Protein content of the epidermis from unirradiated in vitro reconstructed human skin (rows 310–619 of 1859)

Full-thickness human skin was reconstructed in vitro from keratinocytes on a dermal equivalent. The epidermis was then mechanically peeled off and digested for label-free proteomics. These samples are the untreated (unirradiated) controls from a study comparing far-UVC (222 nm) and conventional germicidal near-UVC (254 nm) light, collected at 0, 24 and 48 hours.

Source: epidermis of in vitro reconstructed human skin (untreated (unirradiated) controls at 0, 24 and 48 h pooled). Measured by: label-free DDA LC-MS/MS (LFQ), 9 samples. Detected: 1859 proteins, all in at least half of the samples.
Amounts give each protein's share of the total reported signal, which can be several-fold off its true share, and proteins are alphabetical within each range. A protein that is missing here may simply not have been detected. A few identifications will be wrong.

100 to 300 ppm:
AP-3 complex subunit beta-1 (AP3B1); Calreticulin (CALR); Calpain-2 catalytic subunit (CAPN2); Calpain small subunit 1 (CAPNS1); Caspase-14 (CASP14); T-complex protein 1 subunit beta (CCT2); T-complex protein 1 subunit zeta (CCT6A); Cell division control protein 42 homolog (CDC42); Catenin delta-1 (CTNND1); Drebrin (DBN1); Bifunctional glutamate/proline--tRNA ligase (EPRS1); Fumarate hydratase, mitochondrial (FH); Guanine nucleotide-binding protein G(I)/G(S)/G(T) subunit beta-2 (GNB2); Aspartate aminotransferase, mitochondrial (GOT2); Histone H1.5 (H1-5); Heterogeneous nuclear ribonucleoprotein A1 (HNRNPA1/HNRNPA1L3); Isocitrate dehydrogenase [NADP], mitochondrial (IDH2); Kallikrein-10 (KLK10); Ly6/PLAUR domain-containing protein 3 (LYPD3); Macrophage migration inhibitory factor (MIF).
Myoferlin (MYOF); Protein Niban 2 (NIBAN2); Nucleoside diphosphate kinase B (NME2); Proliferation-associated protein 2G4 (PA2G4); D-3-phosphoglycerate dehydrogenase (PHGDH); 26S proteasome non-ATPase regulatory subunit 2 (PSMD2); Ras-related protein Rab-7a (RAB7A); Large ribosomal subunit protein eL15 (RPL15); Large ribosomal subunit protein eL20 (RPL18A); Large ribosomal subunit protein eL27 (RPL27); Large ribosomal subunit protein uL29 (RPL35); Small ribosomal subunit protein uS10 (RPS20); Serpin B4 (SERPINB4); Sulfotransferase 2B1 (SULT2B1); Heterogeneous nuclear ribonucleoprotein Q (SYNCRIP); T-complex protein 1 subunit alpha (TCP1); Translationally-controlled tumor protein (TPT1); UTP--glucose-1-phosphate uridylyltransferase (UGP2); Synaptic vesicle membrane protein VAT-1 homolog (VAT1).

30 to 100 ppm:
Very long-chain specific acyl-CoA dehydrogenase, mitochondrial (ACADVL); Aconitate hydratase, mitochondrial (ACO2); Fatty acid CoA ligase Acsl3 (ACSL3); Alpha-centractin (ACTR1A); Aldo-keto reductase family 1 member A1 (AKR1A1); Aldo-keto reductase family 1 member B10 (AKR1B10); Aldo-keto reductase family 1 member C1 (AKR1C1/AKR1C4); Annexin A7 (ANXA7); Annexin A8 (ANXA8); AP-1 complex subunit beta-1 (AP1B1); Coatomer subunit delta (ARCN1); ADP-ribosylation factor 4 (ARF4); ADP-ribosylation factor 5 (ARF5); PRA1 family protein 3 (ARL6IP5); ADP-ribosylation factor-like protein 8B (ARL8B); Actin-related protein 2/3 complex subunit 1B (ARPC1B); Actin-related protein 2/3 complex subunit 4 (ARPC4).
ATPase family AAA domain-containing protein 3A (ATAD3A); Plasma membrane calcium-transporting ATPase 4 (ATP2B4); ATP synthase F(1) complex subunit gamma, mitochondrial (ATP5F1C); ATP synthase F(0) complex subunit f, mitochondrial (ATP5MF); ATP synthase peripheral stalk subunit b, mitochondrial (ATP5PB); ATP synthase peripheral stalk subunit OSCP, mitochondrial (ATP5PO); V-type proton ATPase catalytic subunit A (ATP6V1A); V-type proton ATPase subunit B, brain isoform (ATP6V1B2); V-type proton ATPase subunit E 1 (ATP6V1E1); Zinc-alpha-2-glycoprotein (AZGP1); Brain acid soluble protein 1 (BASP1); BICD family-like cargo adapter 2 (BICDL2); eIF5-mimic protein 2 (BZW1); Complement component 1 Q subcomponent-binding protein, mitochondrial (C1QBP); Calcium/calmodulin-dependent protein kinase type II subunit delta (CAMK2D); Cullin-associated NEDD8-dissociated protein 1 (CAND1); CD44 antigen (CD44).
CD82 antigen (CD82); Hsp90 co-chaperone Cdc37 (CDC37); Creatine kinase U-type, mitochondrial (CKMT1A); Chloride intracellular channel protein 3 (CLIC3); CAP-Gly domain-containing linker protein 1 (CLIP1); Cytosolic non-specific dipeptidase (CNDP2); Collagen alpha-2(I) chain (COL1A2); Coatomer subunit alpha (COPA); Coatomer subunit beta' (COPB2); Coronin-1C (CORO1C); Copine-3 (CPNE3); Cornulin (CRNN); Rootletin (CROCC); Cathepsin B (CTSB); Dipeptidyl peptidase 1 (CTSC); Cathepsin L2 (CTSV); NADH-cytochrome b5 reductase 3 (CYB5R3).
Cytoplasmic FMR1-interacting protein 1 (CYFIP1); Aspartate--tRNA ligase, cytoplasmic (DARS1); Drebrin-like protein (DBNL); Probable ATP-dependent RNA helicase DDX17 (DDX17); 7-dehydrocholesterol reductase (DHCR7); Dehydrogenase/reductase SDR family member 1 (DHRS1); Dehydrogenase/reductase SDR family member 7 (DHRS7); Dehydrogenase/reductase SDR family member 9 (DHRS9); ATP-dependent RNA helicase A (DHX9); Dihydrolipoyl dehydrogenase, mitochondrial (DLD); Dermokine (DMKN); DnaJ homolog subfamily B member 1 (DNAJB1); Dynamin-2 (DNM2); Desmocollin-3 (DSC3); Delta(3,5)-Delta(2,4)-dienoyl-CoA isomerase, mitochondrial (ECH1); Enoyl-CoA hydratase, mitochondrial (ECHS1); Extracellular matrix protein 1 (ECM1).
Early endosome antigen 1 (EEA1); Elongation factor 1-beta (EEF1B2); Eukaryotic translation initiation factor 2 subunit 1 (EIF2S1); Eukaryotic translation initiation factor 2 subunit 2 (EIF2S2); Eukaryotic translation initiation factor 2 subunit 3 (EIF2S3/EIF2S3B); Eukaryotic translation initiation factor 3 subunit A (EIF3A); Eukaryotic translation initiation factor 3 subunit B (EIF3B); Eukaryotic translation initiation factor 3 subunit C (EIF3C/EIF3CL); Eukaryotic translation initiation factor 3 subunit E (EIF3E); Eukaryotic translation initiation factor 3 subunit F (EIF3F); Eukaryotic translation initiation factor 3 subunit L (EIF3L); Eukaryotic translation initiation factor 4 gamma 1 (EIF4G1); Eukaryotic translation initiation factor 4H (EIF4H); Epidermal growth factor receptor kinase substrate 8-like protein 1 (EPS8L1); Epidermal growth factor receptor kinase substrate 8-like protein 2 (EPS8L2); Endoplasmic reticulum resident protein 29 (ERP29); Extended synaptotagmin-1 (ESYT1).
Protein FAM83A (FAM83A); Farnesyl pyrophosphate synthase (FDPS); Protein flightless-1 homolog (FLII); Neutral alpha-glucosidase AB (GANAB); Glutaminase kidney isoform, mitochondrial (GLS); Glutamate dehydrogenase 1, mitochondrial (GLUD1/GLUD2); Guanine nucleotide-binding protein G(i) subunit alpha-2 (GNAI2); Guanine nucleotide-binding protein G(I)/G(S)/G(O) subunit gamma-12 (GNG12); Glucose-6-phosphate isomerase (GPI); Gasdermin-A (GSDMA); Vigilin (HDLBP); Heterogeneous nuclear ribonucleoprotein A3 (HNRNPA3); Heterogeneous nuclear ribonucleoprotein D0 (HNRNPD); Heterogeneous nuclear ribonucleoprotein H (HNRNPH1); Heterogeneous nuclear ribonucleoprotein L (HNRNPL); 15-hydroxyprostaglandin dehydrogenase [NAD(+)] (HPGD); 3-hydroxyacyl-CoA dehydrogenase type-2 (HSD17B10).
Peroxisomal multifunctional enzyme type 2 (HSD17B4); Heat shock 70 kDa protein 4 (HSPA4); 10 kDa heat shock protein, mitochondrial (HSPE1); Isoleucine--tRNA ligase, mitochondrial (IARS2); Isocitrate dehydrogenase [NAD] subunit alpha, mitochondrial (IDH3A); Interleukin enhancer-binding factor 3 (ILF3); Importin-4 (IPO4); Integrin beta-1 (ITGB1); Inositol-trisphosphate 3-kinase C (ITPKC); Jupiter microtubule associated homolog 2 (JPT2); Kallikrein-6 (KLK6); Keratinocyte proline-rich protein (KPRP); Keratin, type II cytoskeletal 2 epidermal (KRT2); Keratin, type I cytoskeletal 23 (KRT23); Keratin, type I cytoskeletal 9 (KRT9); Laminin subunit alpha-3 (LAMA3); Laminin subunit beta-3 (LAMB3).
Laminin subunit gamma-2 (LAMC2); Lysosome-associated membrane glycoprotein 1 (LAMP1); Lysosome-associated membrane glycoprotein 2 (LAMP2); Leucine--tRNA ligase, cytoplasmic (LARS1); LIM and SH3 domain protein 1 (LASP1); Mitochondrial proton/calcium exchanger protein (LETM1); LIM domain and actin-binding protein 1 (LIMA1); Lamin-B2 (LMNB2); LIM domain only protein 7 (LMO7); Leucine-rich repeat-containing protein 59 (LRRC59); Leucine-rich repeat flightless-interacting protein 1 (LRRFIP1); Lymphocyte antigen 6D (LY6D); Amine oxidase [flavin-containing] A (MAOA); Myristoylated alanine-rich C-kinase substrate (MARCKS); Malate dehydrogenase, cytoplasmic (MDH1); NADP-dependent malic enzyme (ME1); Interferon-induced GTP-binding protein Mx1 (MX1).
Myosin light chain 1/3, skeletal muscle isoform (MYL1/MYL3); Unconventional myosin-Ib (MYO1B); Unconventional myosin-Ic (MYO1C); Unconventional myosin-VI (MYO6); Nascent polypeptide-associated complex subunit alpha (NACA); N-acetyl-D-glucosamine kinase (NAGK); Nucleosome assembly protein 1-like 4 (NAP1L4); Alpha-soluble NSF attachment protein (NAPA); Asparagine--tRNA ligase, cytoplasmic (NARS1); Nucleolin (NCL); Protein NDRG2 (NDRG2); Sterol-4-alpha-carboxylate 3-dehydrogenase, decarboxylating (NSDHL); Vesicle-fusing ATPase (NSF); OCIA domain-containing protein 2 (OCIAD2); 2-oxoglutarate dehydrogenase complex component E1 (OGDH); Ubiquitin thioesterase OTUB1 (OTUB1); Poly(rC)-binding protein 2 (PCBP2).
Protein disulfide-isomerase A4 (PDIA4); Protein disulfide-isomerase A6 (PDIA6); Phosphatidylethanolamine-binding protein 1 (PEBP1); ATP-dependent 6-phosphofructokinase, platelet type (PFKP); Phosphopentomutase (PGM2); Membrane-associated progesterone receptor component 2 (PGRMC2); Prohibitin 1 (PHB1); Purine nucleoside phosphorylase (PNP); NADPH--cytochrome P450 reductase (POR); Inorganic pyrophosphatase (PPA1); Serine/threonine-protein phosphatase PP1-alpha catalytic subunit (PPP1CA); Serine/threonine-protein phosphatase 2A catalytic subunit alpha isoform (PPP2CA); Peroxiredoxin-5, mitochondrial (PRDX5); Peroxiredoxin-6 (PRDX6); Glucosidase 2 subunit beta (PRKCSH); DNA-dependent protein kinase catalytic subunit (PRKDC); Proteasome subunit alpha type-1 (PSMA1).
Proteasome subunit alpha type-3 (PSMA3); Proteasome subunit alpha type-4 (PSMA4); Proteasome subunit alpha type-5 (PSMA5); Proteasome subunit alpha type-6 (PSMA6); Proteasome subunit beta type-1 (PSMB1); Proteasome subunit beta type-2 (PSMB2); Proteasome subunit beta type-3 (PSMB3); Proteasome subunit beta type-6 (PSMB6); Proteasome subunit beta type-7 (PSMB7); 26S proteasome regulatory subunit 7 (PSMC2); 26S proteasome regulatory subunit 6A (PSMC3); 26S proteasome regulatory subunit 8 (PSMC5); 26S proteasome regulatory subunit 10B (PSMC6); 26S proteasome non-ATPase regulatory subunit 1 (PSMD1); 26S proteasome non-ATPase regulatory subunit 11 (PSMD11); 26S proteasome non-ATPase regulatory subunit 12 (PSMD12); 26S proteasome non-ATPase regulatory subunit 13 (PSMD13).
26S proteasome non-ATPase regulatory subunit 3 (PSMD3); 26S proteasome non-ATPase regulatory subunit 6 (PSMD6); Polypyrimidine tract-binding protein 1 (PTBP1); Prostaglandin E synthase 3 (PTGES3); Prostaglandin reductase 1 (PTGR1); Tyrosine-protein phosphatase non-receptor type 11 (PTPN11); Glutamine--tRNA ligase (QARS1); Ras-related protein Rab-2A (RAB2A); Ras-related protein Rab-5C (RAB5C); Ras-related C3 botulinum toxin substrate 1 (RAC1/RAC3); Ras-related protein Rap-1b (RAP1B/RAP1BL); Arginine--tRNA ligase, cytoplasmic (RARS1); Receptor expression-enhancing protein 5 (REEP5); Transforming protein RhoA (RHOA); Large ribosomal subunit protein uL13 (RPL13A/RPL13AP3); Large ribosomal subunit protein uL22 (RPL17); Large ribosomal subunit protein eL21 (RPL21).
Large ribosomal subunit protein eL22 (RPL22); Ribosomal protein uL24-like (RPL26L1/RPL26); Large ribosomal subunit protein eL30 (RPL30); Large ribosomal subunit protein eL32 (RPL32); Large ribosomal subunit protein eL33 (RPL35A); Large ribosomal subunit protein eL43 (RPL37A); Large ribosomal subunit protein uL18 (RPL5); Large ribosomal subunit protein P1 (RPLP1); Dolichyl-diphosphooligosaccharide--protein glycosyltransferase subunit 2 (RPN2); Small ribosomal subunit protein eS12 (RPS12); Small ribosomal subunit protein uS15 (RPS13); Small ribosomal subunit protein eS21 (RPS21); Small ribosomal subunit protein eS24 (RPS24); Small ribosomal subunit protein eS28 (RPS28); Small ribosomal subunit protein uS7 (RPS5); Protein S100-A4 (S100A4); Scaffold attachment factor B2 (SAFB2).
Sterile alpha motif domain-containing protein 9 (SAMD9); Specifically androgen-regulated gene protein (SARG); Suprabasin (SBSN); Vesicle-trafficking protein SEC22b (SEC22B); Protein transport protein Sec61 subunit beta (SEC61B); Septin-7 (SEPTIN7); SERPINE1 mRNA-binding protein 1 (SERBP1); Protein SET (SET/SETSIP); Splicing factor, proline- and glutamine-rich (SFPQ); Mitochondrial 2-oxoglutarate/malate carrier protein (SLC25A11); Mitochondrial adenyl nucleotide antiporter SLC25A24 (SLC25A24); ADP/ATP translocase 3 (SLC25A6); Staphylococcal nuclease domain-containing protein 1 (SND1); NHP2-like protein 1 (SNU13); Superoxide dismutase [Mn], mitochondrial (SOD2); Serine protease inhibitor Kazal-type 5 (SPINK5); Spectrin beta chain, non-erythrocytic 2 (SPTBN2).
Serine/arginine-rich splicing factor 1 (SRSF1); Serine/arginine-rich splicing factor 2 (SRSF2); Hsc70-interacting protein (ST13/ST13P4/ST13P5); Signal transducer and activator of transcription 3 (STAT3); Stress-induced-phosphoprotein 1 (STIP1); Stomatin (STOM); Transaldolase (TALDO1); Threonine--tRNA ligase 1, cytoplasmic (TARS1); Testin (TES); Thrombospondin-1 (THBS1); Tight junction protein 2 (TJP2); Transmembrane protein 40 (TMEM40); Tropomodulin-3 (TMOD3); Thymosin beta-4 (TMSB4X); Tumor protein D54 (TPD52L2); Titin (TTN); Elongation factor Tu, mitochondrial (TUFM).
Twinfilin-1 (TWF1); Thioredoxin domain-containing protein 17 (TXNDC17); Thymidine phosphorylase (TYMP); Ubiquitin-conjugating enzyme E2 variant 1 (UBE2V1); Cytochrome b-c1 complex subunit 1, mitochondrial (UQCRC1); Cytochrome b-c1 complex subunit 2, mitochondrial (UQCRC2); Ubiquitin carboxyl-terminal hydrolase 14 (USP14); Vesicle-associated membrane protein 3 (VAMP3/VAMP2); Vesicle-associated membrane protein 8 (VAMP8); Vesicle-associated membrane protein-associated protein A (VAPA); Valine--tRNA ligase (VARS1); Non-selective voltage-gated ion channel VDAC3 (VDAC3); Vacuolar protein sorting-associated protein 35 (VPS35); Vacuolar protein sorting-associated protein 4B (VPS4B); Y-box-binding protein 1 (YBX1); 14-3-3 protein eta (YWHAH).